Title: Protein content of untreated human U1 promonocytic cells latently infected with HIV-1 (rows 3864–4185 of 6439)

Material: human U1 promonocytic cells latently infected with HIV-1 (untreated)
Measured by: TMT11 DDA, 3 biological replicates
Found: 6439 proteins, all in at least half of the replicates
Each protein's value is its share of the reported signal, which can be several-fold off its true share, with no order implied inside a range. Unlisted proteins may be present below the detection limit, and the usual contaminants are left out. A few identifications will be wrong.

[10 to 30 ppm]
AAMDC (Mth938 domain-containing protein) [Q9H7C9]
ABT1 (Activator of basal transcription 1) [Q9ULW3]
ACADS (Short-chain specific acyl-CoA dehydrogenase, mitochondrial) [P16219]
ACBD6 (Acyl-CoA-binding domain-containing protein 6) [Q9BR61]
ACOT11 (Acyl-coenzyme A thioesterase 11) [Q8WXI4]
ACTN3 (Alpha-actinin-3) [Q08043]
ADGRV1 (Adhesion G-protein coupled receptor V1) [Q8WXG9]
AFTPH (Aftiphilin) [Q6ULP2]
AGPAT1 (1-acyl-sn-glycerol-3-phosphate acyltransferase alpha) [Q99943]
AHCYL2 (Adenosylhomocysteinase 3) [Q96HN2]
AP1G2 (AP-1 complex subunit gamma-like 2) [O75843]
AP4E1 (AP-4 complex subunit epsilon-1) [Q9UPM8]
APOOL (MICOS complex subunit MIC27) [Q6UXV4]
ARHGAP27 (Rho GTPase-activating protein 27) [Q6ZUM4]
ARHGEF40 (Rho guanine nucleotide exchange factor 40) [Q8TER5]
ARL2 (ADP-ribosylation factor-like protein 2) [P36404]
ASCC1 (Activating signal cointegrator 1 complex subunit 1) [Q8N9N2]
ATAD2B (ATPase family AAA domain-containing protein 2B) [Q9ULI0]
ATE1 (Arginyl-tRNA--protein transferase 1) [O95260]
ATF2 (Cyclic AMP-dependent transcription factor ATF-2) [P15336]
ATP11B (Phospholipid-transporting ATPase IF) [Q9Y2G3]
ATP2C1 (Calcium-transporting ATPase type 2C member 1) [P98194]
ATP6V0A2 (V-type proton ATPase 116 kDa subunit a 2) [Q9Y487]
AVL9 (Late secretory pathway protein AVL9 homolog) [Q8NBF6]
BAG4 (BAG family molecular chaperone regulator 4) [O95429]
BCKDK (Branched-chain alpha-ketoacid dehydrogenase kinase) [O14874]
BLOC1S2 (Biogenesis of lysosome-related organelles complex 1 subunit 2) [Q6QNY1]
BMP2K (BMP-2-inducible protein kinase) [Q9NSY1]
BPNT2 (Golgi-resident adenosine 3',5'-bisphosphate 3'-phosphatase) [Q9NX62]
BRMS1 (Breast cancer metastasis-suppressor 1) [Q9HCU9]
CABIN1 (Calcineurin-binding protein cabin-1) [Q9Y6J0]
CAMK1D (Calcium/calmodulin-dependent protein kinase type 1D) [Q8IU85]
CAMKMT (Calmodulin-lysine N-methyltransferase) [Q7Z624]
CASC3 (Protein CASC3) [O15234]
CASP7 (Caspase-7) [P55210]
CBLL1 (E3 ubiquitin-protein ligase Hakai) [Q75N03]
CCDC117 (Coiled-coil domain-containing protein 117) [Q8IWD4]
CCDC134 (Coiled-coil domain-containing protein 134) [Q9H6E4]
CCDC137 (Coiled-coil domain-containing protein 137) [Q6PK04]
CCDC68 (Coiled-coil domain-containing protein 68) [Q9H2F9]
CCDC88B (Coiled-coil domain-containing protein 88B) [A6NC98]
CDC20 (Cell division cycle protein 20 homolog) [Q12834]
CDC26 (Anaphase-promoting complex subunit CDC26) [Q8NHZ8]
CDC34 (Ubiquitin-conjugating enzyme E2 R1) [P49427]
CDCA2 (Cell division cycle-associated protein 2) [Q69YH5]
CDIPT (CDP-diacylglycerol--inositol 3-phosphatidyltransferase) [O14735]
CDK5RAP1 (Mitochondrial tRNA methylthiotransferase CDK5RAP1) [Q96SZ6]
CDK7 (Cyclin-dependent kinase 7) [P50613]
CEBPB (CCAAT/enhancer-binding protein beta) [P17676]
CEP131 (Centrosomal protein of 131 kDa) [Q9UPN4]
CERS6 (Ceramide synthase 6) [Q6ZMG9]
CHCHD6 (MICOS complex subunit MIC25) [Q9BRQ6]
CHD2 (Chromodomain-helicase-DNA-binding protein 2) [O14647]
CHM (Rab proteins geranylgeranyltransferase component A 1) [P24386]
CHMP3 (Charged multivesicular body protein 3) [Q9Y3E7]
CHMP6 (Charged multivesicular body protein 6) [Q96FZ7]
CLCN7 (H(+)/Cl(-) exchange transporter 7) [P51798]
CNOT11 (CCR4-NOT transcription complex subunit 11) [Q9UKZ1]
COMMD10 (COMM domain-containing protein 10) [Q9Y6G5]
COMMD5 (COMM domain-containing protein 5) [Q9GZQ3]
COMMD7 (COMM domain-containing protein 7) [Q86VX2]
COQ5 (2-methoxy-6-polyprenyl-1,4-benzoquinol methylase, mitochondrial) [Q5HYK3]
COQ8A (Atypical kinase COQ8A, mitochondrial) [Q8NI60]
COX20 (Cytochrome c oxidase assembly protein COX20, mitochondrial) [Q5RI15]
CPNE2 (Copine-2) [Q96FN4]
CPS1 (Carbamoyl-phosphate synthase [ammonia], mitochondrial) [P31327]
CREB1 (Cyclic AMP-responsive element-binding protein 1) [P16220]
CRTC1 (CREB-regulated transcription coactivator 1) [Q6UUV9]
CSNK1D (Casein kinase I isoform delta) [P48730]
CUSTOS (Protein CUSTOS) [Q96C57]
CWC25 (Pre-mRNA-splicing factor CWC25 homolog) [Q9NXE8]
CYP3A4 (Cytochrome P450 3A4) [P08684]
DAPK3 (Death-associated protein kinase 3) [O43293]
DCTN6 (Dynactin subunit 6) [O00399]
DDX60L (Probable ATP-dependent RNA helicase DDX60-like) [Q5H9U9]
DECR2 (Peroxisomal 2,4-dienoyl-CoA reductase [(3E)-enoyl-CoA-producing]) [Q9NUI1]
DLG1 (Disks large homolog 1) [Q12959]
DNASE2 (Deoxyribonuclease-2-alpha) [O00115]
DOCK7 (Dedicator of cytokinesis protein 7) [Q96N67]
DPH2 (2-(3-amino-3-carboxypropyl)histidine synthase subunit 2) [Q9BQC3]
DPYD (Dihydropyrimidine dehydrogenase [NADP(+)]) [Q12882]
DUS1L (tRNA-dihydrouridine(16/17) synthase [NAD(P)(+)]-like) [Q6P1R4]
EEF2K (Eukaryotic elongation factor 2 kinase) [O00418]
ELF1 (ETS-related transcription factor Elf-1) [P32519]
ELL (RNA polymerase II elongation factor ELL) [P55199]
ELOVL1 (Very long chain fatty acid elongase 1) [Q9BW60]
ELP4 (Elongator complex protein 4) [Q96EB1]
ENAH (Protein enabled homolog) [Q8N8S7]
ENG (Endoglin) [P17813]
ERCC5 (DNA excision repair protein ERCC-5) [P28715]
ERGIC2 (Endoplasmic reticulum-Golgi intermediate compartment protein 2) [Q96RQ1]
EZH2 (Histone-lysine N-methyltransferase EZH2) [Q15910]
FAHD1 (Oxaloacetate tautomerase FAHD1, mitochondrial) [Q6P587]
FAM120C (Constitutive coactivator of PPAR-gamma-like protein 2) [Q9NX05]
FAM133B (Protein FAM133B) [Q5BKY9]
FAR1 (Fatty acyl-CoA reductase 1) [Q8WVX9]
FBXL18 (F-box/LRR-repeat protein 18) [Q96ME1]
FBXO7 (F-box only protein 7) [Q9Y3I1]
FCER1G (High affinity immunoglobulin epsilon receptor subunit gamma) [P30273]
FCF1 (rRNA-processing protein FCF1 homolog) [Q9Y324]
FOXP1 (Forkhead box protein P1) [Q9H334]
GABARAP (Gamma-aminobutyric acid receptor-associated protein) [O95166]
GABPB1 (GA-binding protein subunit beta-1) [Q06547]
GCC2 (GRIP and coiled-coil domain-containing protein 2) [Q8IWJ2]
GGA3 (ADP-ribosylation factor-binding protein GGA3) [Q9NZ52]
GLIPR2 (Golgi-associated plant pathogenesis-related protein 1) [Q9H4G4]
GOLIM4 (Golgi integral membrane protein 4) [O00461]
GPAT4 (Glycerol-3-phosphate acyltransferase 4) [Q86UL3]
GTF2H4 (General transcription factor IIH subunit 4) [Q92759]
GTPBP6 (Putative GTP-binding protein 6) [O43824]
H2AC21 (Histone H2A type 2-B) [Q8IUE6]
H2BC20P (Putative histone H2B type 2-C) [Q6DN03]
HAUS8 (HAUS augmin-like complex subunit 8) [Q9BT25]
HDAC3 (Histone deacetylase 3) [O15379]
HDDC3 (Guanosine-3',5'-bis(diphosphate) 3'-pyrophosphohydrolase MESH1) [Q8N4P3]
HERC1 (Probable E3 ubiquitin-protein ligase HERC1) [Q15751]
HERC2 (E3 ubiquitin-protein ligase HERC2) [O95714]
HMG20A (High mobility group protein 20A) [Q9NP66]
HPCAL1 (Hippocalcin-like protein 1) [P37235]
HSD17B12 (Very-long-chain 3-oxoacyl-CoA reductase) [Q53GQ0]
HSPA1L (Heat shock 70 kDa protein 1-like) [P34931]
HTRA2 (Serine protease HTRA2, mitochondrial) [O43464]
IAH1 (Isoamyl acetate-hydrolyzing esterase 1 homolog) [Q2TAA2]
IGF2BP1 (Insulin-like growth factor 2 mRNA-binding protein 1) [Q9NZI8]
ING4 (Inhibitor of growth protein 4) [Q9UNL4]
INTS5 (Integrator complex subunit 5) [Q6P9B9]
IP6K1 (Inositol hexakisphosphate kinase 1) [Q92551]
IQGAP3 (Ras GTPase-activating-like protein IQGAP3) [Q86VI3]
ITCH (E3 ubiquitin-protein ligase Itchy homolog) [Q96J02]
KANK1 (KN motif and ankyrin repeat domain-containing protein 1) [Q14678]
KCMF1 (E3 ubiquitin-protein ligase KCMF1) [Q9P0J7]
KIAA0930 (Uncharacterized protein KIAA0930) [Q6ICG6]
KIF3B (Kinesin-like protein KIF3B) [O15066]
KIN (DNA/RNA-binding protein KIN17) [O60870]
LENG8 (Leukocyte receptor cluster member 8) [Q96PV6]
LRBA (Lipopolysaccharide-responsive and beige-like anchor protein) [P50851]
LRIF1 (Ligand-dependent nuclear receptor-interacting factor 1) [Q5T3J3]
LRRC57 (Leucine-rich repeat-containing protein 57) [Q8N9N7]
MADD (MAP kinase-activating death domain protein) [Q8WXG6]
MAP2K4 (Dual specificity mitogen-activated protein kinase kinase 4) [P45985]
MAP7D1 (MAP7 domain-containing protein 1) [Q3KQU3]
MCUR1 (Mitochondrial calcium uniporter regulator 1) [Q96AQ8]
MEA1 (Male-enhanced antigen 1) [Q16626]
MED17 (Mediator of RNA polymerase II transcription subunit 17) [Q9NVC6]
MED30 (Mediator of RNA polymerase II transcription subunit 30) [Q96HR3]
METTL1 (tRNA (guanine-N(7)-)-methyltransferase) [Q9UBP6]
MICALL1 (MICAL-like protein 1) [Q8N3F8]
MIS18BP1 (Mis18-binding protein 1) [Q6P0N0]
MLYCD (Malonyl-CoA decarboxylase, mitochondrial) [O95822]
MND1 (Meiotic nuclear division protein 1 homolog) [Q9BWT6]
MON1B (Vacuolar fusion protein MON1 homolog B) [Q7L1V2]
MOSPD2 (Motile sperm domain-containing protein 2) [Q8NHP6]
MRM1 (rRNA methyltransferase 1, mitochondrial) [Q6IN84]
MRPL20 (Large ribosomal subunit protein bL20m) [Q9BYC9]
MRPL21 (Large ribosomal subunit protein bL21m) [Q7Z2W9]
MRPL34 (Large ribosomal subunit protein bL34m) [Q9BQ48]
MRPL38 (Large ribosomal subunit protein mL38) [Q96DV4]
MRPL4 (Large ribosomal subunit protein uL4m) [Q9BYD3]
MRPS7 (Small ribosomal subunit protein uS7m) [Q9Y2R9]
MSH3 (DNA mismatch repair protein Msh3) [P20585]
MSI2 (RNA-binding protein Musashi homolog 2) [Q96DH6]
MTCH1 (Mitochondrial carrier homolog 1) [Q9NZJ7]
MTF2 (Metal-response element-binding transcription factor 2) [Q9Y483]
MTHFSD (Methenyltetrahydrofolate synthase domain-containing protein) [Q2M296]
MTMR14 (Phosphatidylinositol-3,5-bisphosphate 3-phosphatase MTMR14) [Q8NCE2]
MTRR (Methionine synthase reductase) [Q9UBK8]
MYH7 (Myosin-7) [P12883]
N4BP1 (NEDD4-binding protein 1) [O75113]
NAA35 (N-alpha-acetyltransferase 35, NatC auxiliary subunit) [Q5VZE5]
NANP (N-acylneuraminate-9-phosphatase) [Q8TBE9]
NDUFA11 (NADH dehydrogenase [ubiquinone] 1 alpha subcomplex subunit 11) [Q86Y39]
NDUFAF3 (NADH dehydrogenase [ubiquinone] 1 alpha subcomplex assembly factor 3) [Q9BU61]
NDUFB7 (NADH dehydrogenase [ubiquinone] 1 beta subcomplex subunit 7) [P17568]
NDUFC1 (NADH dehydrogenase [ubiquinone] 1 subunit C1, mitochondrial) [O43677]
NEDD4L (E3 ubiquitin-protein ligase NEDD4-like) [Q96PU5]
NF1 (Neurofibromin) [P21359]
NF2 (Merlin) [P35240]
NFATC3 (Nuclear factor of activated T-cells, cytoplasmic 3) [Q12968]
NFIC (Nuclear factor 1 C-type) [P08651]
NFS1 (Cysteine desulfurase) [Q9Y697]
NFXL1 (NF-X1-type zinc finger protein NFXL1) [Q6ZNB6]
NMRAL1 (NmrA-like family domain-containing protein 1) [Q9HBL8]
NOPCHAP1 (NOP protein chaperone 1) [Q8N5I9]
NOTCH2 (Neurogenic locus notch homolog protein 2) [Q04721]
NSL1 (Kinetochore-associated protein NSL1 homolog) [Q96IY1]
NSMAF (Protein FAN) [Q92636]
NSMCE3 (Non-structural maintenance of chromosomes element 3 homolog) [Q96MG7]
NUP35 (Nucleoporin NUP35) [Q8NFH5]
OTULINL (Inactive ubiquitin thioesterase OTULINL) [Q9NUU6]
OXSM (3-oxoacyl-[acyl-carrier-protein] synthase, mitochondrial) [Q9NWU1]
PAK1 (Serine/threonine-protein kinase PAK 1) [Q13153]
PANK2 (Pantothenate kinase 2, mitochondrial) [Q9BZ23]
PARP2 (Poly [ADP-ribose] polymerase 2) [Q9UGN5]
PCLO (Protein piccolo) [Q9Y6V0]
PCTP (Phosphatidylcholine transfer protein) [Q9UKL6]
PDE6D (Retinal rod rhodopsin-sensitive cGMP 3',5'-cyclic phosphodiesterase subunit delta) [O43924]
PET100 (Protein PET100 homolog, mitochondrial) [P0DJ07]
PEX1 (Peroxisomal ATPase PEX1) [O43933]
PEX6 (Peroxisomal ATPase PEX6) [Q13608]
PHAX (Phosphorylated adapter RNA export protein) [Q9H814]
PI4KB (Phosphatidylinositol 4-kinase beta) [Q9UBF8]
PICALM (Phosphatidylinositol-binding clathrin assembly protein) [Q13492]
PLAUR (Urokinase plasminogen activator surface receptor) [Q03405]
PMS1 (PMS1 protein homolog 1) [P54277]
PMS2 (Mismatch repair endonuclease PMS2) [P54278]
PNKD (Probable thioesterase PNKD) [Q8N490]
POLR2I (DNA-directed RNA polymerase II subunit RPB9) [P36954]
POLR2J (DNA-directed RNA polymerase II subunit RPB11-a) [P52435]
POLR2L (DNA-directed RNA polymerases I, II, and III subunit RPABC5) [P62875]
POP7 (Ribonuclease P protein subunit p20) [O75817]
PPFIBP1 (Liprin-beta-1) [Q86W92]
PPP1R12C (Protein phosphatase 1 regulatory subunit 12C) [Q9BZL4]
PPP2R2D (Serine/threonine-protein phosphatase 2A 55 kDa regulatory subunit B delta isoform) [Q66LE6]
PPP3CB (Serine/threonine-protein phosphatase 2B catalytic subunit beta isoform) [P16298]
PRDM2 (PR domain zinc finger protein 2) [Q13029]
PSMG3 (Proteasome assembly chaperone 3) [Q9BT73]
PTGR2 (Prostaglandin reductase 2) [Q8N8N7]
PTPN9 (Tyrosine-protein phosphatase non-receptor type 9) [P43378]
PTTG1IP (Pituitary tumor-transforming gene 1 protein-interacting protein) [P53801]
QSOX2 (Sulfhydryl oxidase 2) [Q6ZRP7]
RAB11FIP1 (Rab11 family-interacting protein 1) [Q6WKZ4]
RAB11FIP5 (Rab11 family-interacting protein 5) [Q9BXF6]
RAB13 (Ras-related protein Rab-13) [P51153]
RAB23 (Ras-related protein Rab-23) [Q9ULC3]
RAB24 (Ras-related protein Rab-24) [Q969Q5]
RAP1GAP2 (Rap1 GTPase-activating protein 2) [Q684P5]
RBBP9 (Serine hydrolase RBBP9) [O75884]
RBM15B (Putative RNA-binding protein 15B) [Q8NDT2]
RBM38 (RNA-binding protein 38) [Q9H0Z9]
RBMX2 (RNA-binding motif protein, X-linked 2) [Q9Y388]
RCC1L (RCC1-like G exchanging factor-like protein) [Q96I51]
RDH13 (Retinol dehydrogenase 13) [Q8NBN7]
RFX1 (MHC class II regulatory factor RFX1) [P22670]
RFX5 (DNA-binding protein RFX5) [P48382]
RMDN3 (Regulator of microtubule dynamics protein 3) [Q96TC7]
RNASE2 (Non-secretory ribonuclease) [P10153]
RNASEL (2-5A-dependent ribonuclease) [Q05823]
RNF123 (E3 ubiquitin-protein ligase RNF123) [Q5XPI4]
RNF126 (E3 ubiquitin-protein ligase RNF126) [Q9BV68]
RPS6KA4 (Ribosomal protein S6 kinase alpha-4) [O75676]
RRP7A (Ribosomal RNA-processing protein 7 homolog A) [Q9Y3A4]
RTN4IP1 (NAD(P)H oxidoreductase RTN4IP1, mitochondrial) [Q8WWV3]
RUNX2 (Runt-related transcription factor 2) [Q13950]
SBF1 (Myotubularin-related protein 5) [O95248]
SEC11C (Signal peptidase complex catalytic subunit SEC11C) [Q9BY50]
SELENOO (Protein adenylyltransferase SelO, mitochondrial) [Q9BVL4]
SFXN4 (Sideroflexin-4) [Q6P4A7]
SHKBP1 (SH3KBP1-binding protein 1) [Q8TBC3]
SIL1 (Nucleotide exchange factor SIL1) [Q9H173]
SKA1 (SKA complex subunit 1) [Q96BD8]
SLC25A15 (Mitochondrial ornithine transporter 1) [Q9Y619]
SLC25A32 (Solute carrier family 25 member 32) [Q9H2D1]
SLC25A40 (Mitochondrial glutathione transporter SLC25A40) [Q8TBP6]
SLC35A4 (SLC35A4 upstream open reading frame protein) [L0R6Q1]
SLC39A10 (Zinc transporter ZIP10) [Q9ULF5]
SLC4A7 (Sodium bicarbonate cotransporter 3) [Q9Y6M7]
SLC5A6 (Sodium-dependent multivitamin transporter) [Q9Y289]
SLFN13 (Schlafen family member 13) [Q68D06]
SNX18 (Sorting nexin-18) [Q96RF0]
SNX8 (Sorting nexin-8) [Q9Y5X2]
STAG1 (Cohesin subunit SA-1) [Q8WVM7]
STAM2 (Signal transducing adapter molecule 2) [O75886]
STRIP1 (Striatin-interacting protein 1) [Q5VSL9]
STRN3 (Striatin-3) [Q13033]
SUDS3 (Sin3 histone deacetylase corepressor complex component SDS3) [Q9H7L9]
SUMO4 (Small ubiquitin-related modifier 4) [Q6EEV6]
SUV39H1 (Histone-lysine N-methyltransferase SUV39H1) [O43463]
SYF2 (Pre-mRNA-splicing factor SYF2) [O95926]
SYNJ2 (Synaptojanin-2) [O15056]
TAF2 (Transcription initiation factor TFIID subunit 2) [Q6P1X5]
TAOK2 (Serine/threonine-protein kinase TAO2) [Q9UL54]
TBC1D24 (TBC1 domain family member 24) [Q9ULP9]
TCF20 (Transcription factor 20) [Q9UGU0]
TCIRG1 (V-type proton ATPase 116 kDa subunit a 3) [Q13488]
TDRD7 (Tudor domain-containing protein 7) [Q8NHU6]
TDRKH (Tudor and KH domain-containing protein) [Q9Y2W6]
TEX2 (Testis-expressed protein 2) [Q8IWB9]
THEMIS2 (Protein THEMIS2) [Q5TEJ8]
TIGAR (Fructose-2,6-bisphosphatase TIGAR) [Q9NQ88]
TIMM23 (Mitochondrial import inner membrane translocase subunit Tim23) [O14925]
TJAP1 (Tight junction-associated protein 1) [Q5JTD0]
TLK2 (Serine/threonine-protein kinase tousled-like 2) [Q86UE8]
TMEM205 (Transmembrane protein 205) [Q6UW68]
TMEM209 (Transmembrane protein 209) [Q96SK2]
TMEM70 (Transmembrane protein 70, mitochondrial) [Q9BUB7]
TMUB1 (Transmembrane and ubiquitin-like domain-containing protein 1) [Q9BVT8]
TOR1AIP2 (Torsin-1A-interacting protein 2) [Q8NFQ8]
TRAF2 (TNF receptor-associated factor 2) [Q12933]
TRIM22 (E3 ubiquitin-protein ligase TRIM22) [Q8IYM9]
TRIM26 (Tripartite motif-containing protein 26) [Q12899]
TRIM38 (E3 ubiquitin-protein ligase TRIM38) [O00635]
TRIP4 (Activating signal cointegrator 1) [Q15650]
TRMT11 (tRNA (guanine(10)-N(2))-methyltransferase TRMT11) [Q7Z4G4]
TRMT5 (tRNA (guanine(37)-N(1))-methyltransferase) [Q32P41]
TRUB1 (Pseudouridylate synthase TRUB1) [Q8WWH5]
TTC5 (Tetratricopeptide repeat protein 5) [Q8N0Z6]
TUBA1A (Tubulin alpha-1A chain) [Q71U36]
TXN2 (Thioredoxin, mitochondrial) [Q99757]
UBA52 (Ubiquitin-ribosomal protein eL40 fusion protein) [P62987]
UBAC2 (Ubiquitin-associated domain-containing protein 2) [Q8NBM4]
UBAP1 (Ubiquitin-associated protein 1) [Q9NZ09]
UBE2A (Ubiquitin-conjugating enzyme E2 A) [P49459]
UBR1 (E3 ubiquitin-protein ligase UBR1) [Q8IWV7]
UNK (RING finger protein unkempt homolog) [Q9C0B0]
UPP1 (Uridine phosphorylase 1) [Q16831]
UQCC2 (Ubiquinol-cytochrome c reductase complex assembly factor 2) [Q9BRT2]
USP28 (Ubiquitin carboxyl-terminal hydrolase 28) [Q96RU2]
USP3 (Ubiquitin carboxyl-terminal hydrolase 3) [Q9Y6I4]
USP34 (Ubiquitin carboxyl-terminal hydrolase 34) [Q70CQ2]
UTP3 (Something about silencing protein 10) [Q9NQZ2]
UVRAG (UV radiation resistance-associated gene protein) [Q9P2Y5]
VPS50 (Syndetin) [Q96JG6]
VRK3 (Serine/threonine-protein kinase VRK3) [Q8IV63]
VTI1A (Vesicle transport through interaction with t-SNAREs homolog 1A) [Q96AJ9]
WASHC3 (WASH complex subunit 3) [Q9Y3C0]
WDR44 (WD repeat-containing protein 44) [Q5JSH3]
WDR7 (WD repeat-containing protein 7) [Q9Y4E6]
XPNPEP3 (Xaa-Pro aminopeptidase 3) [Q9NQH7]
YEATS4 (YEATS domain-containing protein 4) [O95619]
ZFP36L2 (mRNA decay activator protein ZFP36L2) [P47974]
ZNF280C (Zinc finger protein 280C) [Q8ND82]
ZNF292 (Zinc finger protein 292) [O60281]